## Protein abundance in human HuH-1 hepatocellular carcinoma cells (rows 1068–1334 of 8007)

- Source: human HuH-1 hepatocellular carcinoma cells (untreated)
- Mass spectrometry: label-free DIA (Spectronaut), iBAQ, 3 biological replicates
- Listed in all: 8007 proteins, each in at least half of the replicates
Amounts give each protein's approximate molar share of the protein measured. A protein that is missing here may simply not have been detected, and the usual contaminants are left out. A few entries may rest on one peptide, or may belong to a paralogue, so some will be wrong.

| gene | accession | protein | abundance (ppm) |
| --- | --- | --- | --- |
| NDUFA8 | P51970 | NADH dehydrogenase [ubiquinone] 1 alpha subcomplex subunit 8 | 88 |
| CHMP5 | Q9NZZ3 | Charged multivesicular body protein 5 | 88 |
| NKRF | O15226 | NF-kappa-B-repressing factor | 88 |
| OCIAD1 | Q9NX40 | OCIA domain-containing protein 1 | 88 |
| NDRG1 | Q92597 | Protein NDRG1 | 88 |
| NAA15 | Q9BXJ9 | N-alpha-acetyltransferase 15, NatA auxiliary subunit | 88 |
| PPIL1 | Q9Y3C6 | Peptidyl-prolyl cis-trans isomerase-like 1 | 88 |
| CHMP4B | Q9H444 | Charged multivesicular body protein 4b | 88 |
| TCERG1 | O14776 | Transcription elongation regulator 1 | 87 |
| MPC2 | O95563 | Mitochondrial pyruvate carrier 2 | 87 |
| NHP2 | Q9NX24 | H/ACA ribonucleoprotein complex subunit 2 | 87 |
| ENTPD5 | O75356 | Nucleoside diphosphate phosphatase ENTPD5 | 87 |
| PLIN3 | O60664 | Perilipin-3 | 87 |
| DNAJC9 | Q8WXX5 | DnaJ homolog subfamily C member 9 | 87 |
| VBP1 | P61758 | Prefoldin subunit 3 | 87 |
| IARS2 | Q9NSE4 | Isoleucine--tRNA ligase, mitochondrial | 87 |
| GTPBP4 | Q9BZE4 | GTP-binding protein 4 | 87 |
| DYNC1LI1 | Q9Y6G9 | Cytoplasmic dynein 1 light intermediate chain 1 | 87 |
| MRPL13 | Q9BYD1 | Large ribosomal subunit protein uL13m | 87 |
| UGP2 | Q16851 | UTP--glucose-1-phosphate uridylyltransferase | 87 |
| CALD1 | Q05682 | Caldesmon | 87 |
| SNRNP200 | O75643 | U5 small nuclear ribonucleoprotein 200 kDa helicase | 86 |
| JPT1 | Q9UK76 | Jupiter microtubule associated homolog 1 | 86 |
| RBX1 | P62877 | E3 ubiquitin-protein ligase RBX1 | 86 |
| CAD | P27708 | Multifunctional protein CAD | 86 |
| CKS1B | P61024 | Cyclin-dependent kinases regulatory subunit 1 | 86 |
| TTLL12 | Q14166 | Tubulin--tyrosine ligase-like protein 12 | 86 |
| PGRMC2 | O15173 | Membrane-associated progesterone receptor component 2 | 86 |
| ADISSP | Q9GZN8 | Adipose-secreted signaling protein | 85 |
| SEC31A | O94979 | Protein transport protein Sec31A | 85 |
| MYL6B | P14649 | Myosin light chain 6B | 85 |
| ASNS | P08243 | Asparagine synthetase [glutamine-hydrolyzing] | 85 |
| HADH | Q16836 | Hydroxyacyl-coenzyme A dehydrogenase, mitochondrial | 85 |
| PTPA | Q15257 | Serine/threonine-protein phosphatase 2A activator | 85 |
| DDX6 | P26196 | Probable ATP-dependent RNA helicase DDX6 | 85 |
| SLC25A22 | Q9H936 | Mitochondrial glutamate carrier 1 | 85 |
| HDAC1 | Q13547 | Histone deacetylase 1 | 85 |
| SQOR | Q9Y6N5 | Sulfide:quinone oxidoreductase, mitochondrial | 85 |
| KRAS | P01116 | GTPase KRas | 85 |
| GGCT | O75223 | Gamma-glutamylcyclotransferase | 85 |
| FAH | P16930 | Fumarylacetoacetase | 85 |
| MGST3 | O14880 | Glutathione S-transferase 3, mitochondrial | 85 |
| CRK | P46108 | Adapter molecule crk | 85 |
| IGF2BP3 | O00425 | Insulin-like growth factor 2 mRNA-binding protein 3 | 85 |
| ASPH | Q12797 | Aspartyl/asparaginyl beta-hydroxylase | 85 |
| TIPRL | O75663 | TIP41-like protein | 84 |
| LSM6 | P62312 | U6 snRNA-associated Sm-like protein LSm6 | 84 |
| RPA3 | P35244 | Replication protein A 14 kDa subunit | 84 |
| PLEC | Q15149 | Plectin | 84 |
| PSMF1 | Q92530 | Proteasome inhibitor PI31 subunit | 83 |
| SUMO1 | P63165 | Small ubiquitin-related modifier 1 | 83 |
| CTSC | P53634 | Dipeptidyl peptidase 1 | 83 |
| TSFM | P43897 | Elongation factor Ts, mitochondrial | 83 |
| TRIM25 | Q14258 | E3 ubiquitin/ISG15 ligase TRIM25 | 83 |
| TMOD3 | Q9NYL9 | Tropomodulin-3 | 83 |
| ACOT7 | O00154 | Cytosolic acyl coenzyme A thioester hydrolase | 83 |
| PPM1G | O15355 | Protein phosphatase 1G | 83 |
| ACSL4 | O60488 | Long-chain-fatty-acid--CoA ligase 4 | 83 |
| SLC1A5 | Q15758 | Neutral amino acid transporter B(0) | 82 |
| CTPS1 | P17812 | CTP synthase 1 | 82 |
| BPNT1 | O95861 | 3'(2'),5'-bisphosphate nucleotidase 1 | 82 |
| GLRX | P35754 | Glutaredoxin-1 | 82 |
| SRRT | Q9BXP5 | Serrate RNA effector molecule homolog | 82 |
| KIF5B | P33176 | Kinesin-1 heavy chain | 82 |
| ATP5F1D | P30049 | ATP synthase F(1) complex subunit delta, mitochondrial | 82 |
| EXOSC6 | Q5RKV6 | Exosome complex component MTR3 | 82 |
| HACD3 | Q9P035 | Very-long-chain (3R)-3-hydroxyacyl-CoA dehydratase 3 | 82 |
| EIF2A | Q9BY44 | Eukaryotic translation initiation factor 2A | 82 |
| ADAR | P55265 | Double-stranded RNA-specific adenosine deaminase | 82 |
| PLEK | P08567 | Pleckstrin | 81 |
| GAR1 | Q9NY12 | H/ACA ribonucleoprotein complex subunit 1 | 81 |
| MAOB | P27338 | Amine oxidase [flavin-containing] B | 81 |
| DDX18 | Q9NVP1 | ATP-dependent RNA helicase DDX18 | 81 |
| NAA10 | P41227 | N-alpha-acetyltransferase 10 | 81 |
| LIN7A | O14910 | Protein lin-7 homolog A | 81 |
| SNRNP40 | Q96DI7 | U5 small nuclear ribonucleoprotein 40 kDa protein | 81 |
| MRPL15 | Q9P015 | Large ribosomal subunit protein uL15m | 81 |
| LYRM7 | Q5U5X0 | Complex III assembly factor LYRM7 | 81 |
| MRPL58 | Q14197 | Large ribosomal subunit protein mL62 | 80 |
| GNL3 | Q9BVP2 | Guanine nucleotide-binding protein-like 3 | 80 |
| MYCBP | Q99417 | c-Myc-binding protein | 80 |
| MYO1B | O43795 | Unconventional myosin-Ib | 80 |
| VASP | P50552 | Vasodilator-stimulated phosphoprotein | 80 |
| ARPP19 | P56211 | cAMP-regulated phosphoprotein 19 | 80 |
| METTL1 | Q9UBP6 | tRNA (guanine-N(7)-)-methyltransferase | 80 |
| SCFD1 | Q8WVM8 | Sec1 family domain-containing protein 1 | 80 |
| OSTC | Q9NRP0 | Oligosaccharyltransferase complex subunit OSTC | 80 |
| EHD4 | Q9H223 | EH domain-containing protein 4 | 80 |
| THRAP3 | Q9Y2W1 | Thyroid hormone receptor-associated protein 3 | 80 |
| ACSL3 | O95573 | Fatty acid CoA ligase Acsl3 | 80 |
| STOM | P27105 | Stomatin | 79 |
| PGM3 | O95394 | Phosphoacetylglucosamine mutase | 79 |
| COX20 | Q5RI15 | Cytochrome c oxidase assembly protein COX20, mitochondrial | 79 |
| AP2M1 | Q96CW1 | AP-2 complex subunit mu | 79 |
| SLC25A6 | P12236 | ADP/ATP translocase 3 | 79 |
| RAE1 | P78406 | mRNA export factor RAE1 | 79 |
| EML4 | Q9HC35 | Echinoderm microtubule-associated protein-like 4 | 79 |
| SHMT1 | P34896 | Serine hydroxymethyltransferase, cytosolic | 79 |
| ERP44 | Q9BS26 | Endoplasmic reticulum resident protein 44 | 79 |
| ACTR1A | P61163 | Alpha-centractin | 79 |
| PRXL2A | Q9BRX8 | Peroxiredoxin-like 2A | 79 |
| PIN4 | Q9Y237 | Peptidyl-prolyl cis-trans isomerase NIMA-interacting 4 | 79 |
| MAT2B | Q9NZL9 | Methionine adenosyltransferase 2 subunit beta | 78 |
| EIF4G2 | P78344 | Eukaryotic translation initiation factor 4 gamma 2 | 78 |
| DERL1 | Q9BUN8 | Derlin-1 | 78 |
| LMAN1 | P49257 | Protein ERGIC-53 | 78 |
| LBR | Q14739 | Delta(14)-sterol reductase LBR | 78 |
| STT3A | P46977 | Dolichyl-diphosphooligosaccharide--protein glycosyltransferase subunit STT3A | 78 |
| RECQL | P46063 | ATP-dependent DNA helicase Q1 | 78 |
| FAM50A | Q14320 | Protein FAM50A | 78 |
| NDUFS2 | O75306 | NADH dehydrogenase [ubiquinone] iron-sulfur protein 2, mitochondrial | 78 |
| ATG12 | O94817 | Ubiquitin-like protein ATG12 | 78 |
| DNAJC8 | O75937 | DnaJ homolog subfamily C member 8 | 77 |
| DNAJC7 | Q99615 | DnaJ homolog subfamily C member 7 | 77 |
| AP2B1 | P63010 | AP-2 complex subunit beta | 77 |
| LACTB2 | Q53H82 | Endoribonuclease LACTB2 | 77 |
| CCDC124 | Q96CT7 | Coiled-coil domain-containing protein 124 | 77 |
| ACOT1 | Q86TX2 | Acyl-coenzyme A thioesterase 1 | 77 |
| CHEK1 | O14757 | Serine/threonine-protein kinase Chk1 | 77 |
| SUCLG1 | P53597 | Succinate--CoA ligase [ADP/GDP-forming] subunit alpha, mitochondrial | 77 |
| MRPS28 | Q9Y2Q9 | Small ribosomal subunit protein bS1m | 77 |
| SRP68 | Q9UHB9 | Signal recognition particle subunit SRP68 | 77 |
| ELOB | Q15370 | Elongin-B | 76 |
| MRPL17 | Q9NRX2 | Large ribosomal subunit protein bL17m | 76 |
| SPCS1 | Q9Y6A9 | Signal peptidase complex subunit 1 | 76 |
| B2M | P61769 | Beta-2-microglobulin | 76 |
| IPO5 | O00410 | Importin-5 | 76 |
| CAMK2D | Q13557 | Calcium/calmodulin-dependent protein kinase type II subunit delta | 76 |
| ABCD3 | P28288 | ATP-binding cassette sub-family D member 3 | 76 |
| CPS1 | P31327 | Carbamoyl-phosphate synthase [ammonia], mitochondrial | 76 |
| CALU | O43852 | Calumenin | 76 |
| MANF | P55145 | Mesencephalic astrocyte-derived neurotrophic factor | 76 |
| BCLAF1 | Q9NYF8 | Bcl-2-associated transcription factor 1 | 76 |
| SEPTIN7 | Q16181 | Septin-7 | 76 |
| DUSP23 | Q9BVJ7 | Dual specificity protein phosphatase 23 | 76 |
| SAR1B | Q9Y6B6 | Small COPII coat GTPase SAR1B | 75 |
| ALDH3B1 | P43353 | Aldehyde dehydrogenase family 3 member B1 | 75 |
| ISG15 | P05161 | Ubiquitin-like protein ISG15 | 75 |
| PRDX4 | Q13162 | Peroxiredoxin-4 | 75 |
| TMED10 | P49755 | Transmembrane emp24 domain-containing protein 10 | 75 |
| NDUFV1 | P49821 | NADH dehydrogenase [ubiquinone] flavoprotein 1, mitochondrial | 75 |
| CNP | P09543 | 2',3'-cyclic-nucleotide 3'-phosphodiesterase | 75 |
| KTN1 | Q86UP2 | Kinectin | 75 |
| XPO1 | O14980 | Exportin-1 | 75 |
| PPIH | O43447 | Peptidyl-prolyl cis-trans isomerase H | 75 |
| PUS1 | Q9Y606 | Pseudouridylate synthase 1 homolog | 75 |
| NIP7 | Q9Y221 | 60S ribosome subunit biogenesis protein NIP7 homolog | 74 |
| CRKL | P46109 | Crk-like protein | 74 |
| GFM1 | Q96RP9 | Elongation factor G, mitochondrial | 74 |
| PPP1CB | P62140 | Serine/threonine-protein phosphatase PP1-beta catalytic subunit | 74 |
| TMT1B | Q6UX53 | Thiol S-methyltransferase TMT1B | 74 |
| SNX2 | O60749 | Sorting nexin-2 | 74 |
| DARS2 | Q6PI48 | Aspartate--tRNA ligase, mitochondrial | 74 |
| RBM12 | Q9NTZ6 | RNA-binding protein 12 | 74 |
| PRRC2C | Q9Y520 | Protein PRRC2C | 74 |
| ABCF1 | Q8NE71 | ATP-binding cassette sub-family F member 1 | 74 |
| LETM1 | O95202 | Mitochondrial proton/calcium exchanger protein | 73 |
| PRPF8 | Q6P2Q9 | Pre-mRNA-processing-splicing factor 8 | 73 |
| SEC61B | P60468 | Protein transport protein Sec61 subunit beta | 73 |
| ANXA3 | P12429 | Annexin A3 | 73 |
| MRPL12 | P52815 | Large ribosomal subunit protein bL12m | 73 |
| TIMM44 | O43615 | Mitochondrial import inner membrane translocase subunit TIM44 | 73 |
| EFHD2 | Q96C19 | EF-hand domain-containing protein D2 | 73 |
| ASL | P04424 | Argininosuccinate lyase | 73 |
| CARHSP1 | Q9Y2V2 | Calcium-regulated heat-stable protein 1 | 73 |
| ZC3H15 | Q8WU90 | Zinc finger CCCH domain-containing protein 15 | 73 |
| LSM4 | Q9Y4Z0 | U6 snRNA-associated Sm-like protein LSm4 | 73 |
| UCK2 | Q9BZX2 | Uridine-cytidine kinase 2 | 73 |
| HK1 | P19367 | Hexokinase-1 | 73 |
| REXO2 | Q9Y3B8 | Oligoribonuclease, mitochondrial | 73 |
| AP1M1 | Q9BXS5 | AP-1 complex subunit mu-1 | 73 |
| CSK | P41240 | Tyrosine-protein kinase CSK | 73 |
| PHPT1 | Q9NRX4 | 14 kDa phosphohistidine phosphatase | 72 |
| SUGT1 | Q9Y2Z0 | Protein SGT1 homolog | 72 |
| CCDC6 | Q16204 | Coiled-coil domain-containing protein 6 | 72 |
| PYGL | P06737 | Glycogen phosphorylase, liver form | 72 |
| SF3A2 | Q15428 | Splicing factor 3A subunit 2 | 72 |
| RGN | Q15493 | Regucalcin | 72 |
| SRI | P30626 | Sorcin | 72 |
| FADS2 | O95864 | Acyl-CoA 6-desaturase | 72 |
| IER3IP1 | Q9Y5U9 | Immediate early response 3-interacting protein 1 | 72 |
| BLMH | Q13867 | Bleomycin hydrolase | 72 |
| USO1 | O60763 | General vesicular transport factor p115 | 72 |
| UPF1 | Q92900 | Regulator of nonsense transcripts 1 | 71 |
| CSDE1 | O75534 | Cold shock domain-containing protein E1 | 71 |
| RTN4 | Q9NQC3 | Reticulon-4 | 71 |
| HNRNPUL1 | Q9BUJ2 | Heterogeneous nuclear ribonucleoprotein U-like protein 1 | 71 |
| AKR7A2 | O43488 | Aflatoxin B1 aldehyde reductase member 2 | 71 |
| DDX19A | Q9NUU7 | ATP-dependent RNA helicase DDX19A | 71 |
| MIX23 | Q4VC31 | Protein MIX23 | 71 |
| CPNE3 | O75131 | Copine-3 | 71 |
| CDC5L | Q99459 | Cell division cycle 5-like protein | 71 |
| NOP16 | Q9Y3C1 | Nucleolar protein 16 | 71 |
| TXLNA | P40222 | Alpha-taxilin | 71 |
| NQO2 | P16083 | Ribosyldihydronicotinamide dehydrogenase [quinone] | 71 |
| NDUFAF2 | Q8N183 | NADH dehydrogenase [ubiquinone] 1 alpha subcomplex assembly factor 2 | 71 |
| NIFK | Q9BYG3 | MKI67 FHA domain-interacting nucleolar phosphoprotein | 71 |
| POLDIP2 | Q9Y2S7 | Polymerase delta-interacting protein 2 | 70 |
| VPS35 | Q96QK1 | Vacuolar protein sorting-associated protein 35 | 70 |
| SRSF5 | Q13243 | Serine/arginine-rich splicing factor 5 | 70 |
| ISOC1 | Q96CN7 | Isochorismatase domain-containing protein 1 | 70 |
| COPS8 | Q99627 | COP9 signalosome complex subunit 8 | 70 |
| EMD | P50402 | Emerin | 70 |
| POLA1 | P09884 | DNA polymerase alpha catalytic subunit | 70 |
| TYMS | P04818 | Thymidylate synthase | 70 |
| SNRPF | P62306 | Small nuclear ribonucleoprotein F | 70 |
| SMN1 | Q16637 | Survival motor neuron protein | 70 |
| SCO1 | O75880 | Protein SCO1 homolog, mitochondrial | 70 |
| NUP43 | Q8NFH3 | Nucleoporin Nup43 | 70 |
| MCU | Q8NE86 | Calcium uniporter protein, mitochondrial | 69 |
| AP3S1 | Q92572 | AP-3 complex subunit sigma-1 | 69 |
| ACTL6A | O96019 | Actin-like protein 6A | 69 |
| PNN | Q9H307 | Pinin | 69 |
| ZC3HAV1 | Q7Z2W4 | Zinc finger CCCH-type antiviral protein 1 | 69 |
| LAP3 | P28838 | Cytosol aminopeptidase | 69 |
| WASF2 | Q9Y6W5 | Actin-binding protein WASF2 | 69 |
| CTNNBL1 | Q8WYA6 | Beta-catenin-like protein 1 | 69 |
| CPT1A | P50416 | Carnitine O-palmitoyltransferase 1, liver isoform | 69 |
| CREG1 | O75629 | Protein CREG1 | 68 |
| MAP2K2 | P36507 | Dual specificity mitogen-activated protein kinase kinase 2 | 68 |
| SRRM2 | Q9UQ35 | Serine/arginine repetitive matrix protein 2 | 68 |
| MT-ATP8 | P03928 | ATP synthase F(0) complex subunit 8 | 68 |
| STARD10 | Q9Y365 | START domain-containing protein 10 | 68 |
| UBE2C | O00762 | Ubiquitin-conjugating enzyme E2 C | 68 |
| NUP93 | Q8N1F7 | Nuclear pore complex protein Nup93 | 68 |
| XRN2 | Q9H0D6 | 5'-3' exoribonuclease 2 | 68 |
| ATP1B3 | P54709 | Sodium/potassium-transporting ATPase subunit beta-3 | 68 |
| SCP2 | P22307 | Sterol carrier protein 2 | 68 |
| DNM2 | P50570 | Dynamin-2 | 68 |
| HSP90AB4P | Q58FF6 | Putative heat shock protein HSP 90-beta 4 | 68 |
| GPS1 | Q13098 | COP9 signalosome complex subunit 1 | 68 |
| SRC | P12931 | Proto-oncogene tyrosine-protein kinase Src | 68 |
| SNW1 | Q13573 | SNW domain-containing protein 1 | 68 |
| PRKAR1A | P10644 | cAMP-dependent protein kinase type I-alpha regulatory subunit | 68 |
| CISD2 | Q8N5K1 | CDGSH iron-sulfur domain-containing protein 2 | 68 |
| PDE12 | Q6L8Q7 | 2',5'-phosphodiesterase 12 | 68 |
| MRPS22 | P82650 | Small ribosomal subunit protein mS22 | 67 |
| RNPEP | Q9H4A4 | Aminopeptidase B | 67 |
| RRS1 | Q15050 | Ribosome biogenesis regulatory protein homolog | 67 |
| PHGDH | O43175 | D-3-phosphoglycerate dehydrogenase | 67 |
| PPME1 | Q9Y570 | Protein phosphatase methylesterase 1 | 67 |
| DAG1 | Q14118 | Dystroglycan 1 | 67 |
| EXOSC4 | Q9NPD3 | Exosome complex component RRP41 | 67 |
| DYNC1I2 | Q13409 | Cytoplasmic dynein 1 intermediate chain 2 | 67 |
| GRWD1 | Q9BQ67 | Glutamate-rich WD repeat-containing protein 1 | 67 |
| GBE1 | Q04446 | 1,4-alpha-glucan-branching enzyme | 67 |
| DRAP1 | Q14919 | Dr1-associated corepressor | 67 |
| ZMPSTE24 | O75844 | CAAX prenyl protease 1 homolog | 66 |
| AADAC | P22760 | Arylacetamide deacetylase | 66 |
| TIA1 | P31483 | Cytotoxic granule associated RNA binding protein TIA1 | 66 |
| HAS1 | Q92839 | Hyaluronan synthase 1 | 66 |
| ABCF2 | Q9UG63 | ATP-binding cassette sub-family F member 2 | 66 |
| PRPS2 | P11908 | Ribose-phosphate pyrophosphokinase 2 | 66 |
| SEPHS1 | P49903 | Selenide, water dikinase 1 | 66 |
| SH3BGRL | O75368 | Adapter SH3BGRL | 66 |
| LYPLA2 | O95372 | Acyl-protein thioesterase 2 | 66 |
| ELAC2 | Q9BQ52 | Zinc phosphodiesterase ELAC protein 2 | 66 |
| PTRH2 | Q9Y3E5 | Peptidyl-tRNA hydrolase 2, mitochondrial | 66 |
| AIP | O00170 | AH receptor-interacting protein | 66 |
| NDUFS5 | O43920 | NADH dehydrogenase [ubiquinone] iron-sulfur protein 5 | 66 |
| IPO4 | Q8TEX9 | Importin-4 | 66 |
| NDUFA12 | Q9UI09 | NADH dehydrogenase [ubiquinone] 1 alpha subcomplex subunit 12 | 66 |
| RAB32 | Q13637 | Ras-related protein Rab-32 | 65 |
| TRAPPC3 | O43617 | Trafficking protein particle complex subunit 3 | 65 |
| NOSIP | Q9Y314 | Nitric oxide synthase-interacting protein | 65 |
| PDLIM5 | Q96HC4 | PDZ and LIM domain protein 5 | 65 |
| CAPZA2 | P47755 | F-actin-capping protein subunit alpha-2 | 65 |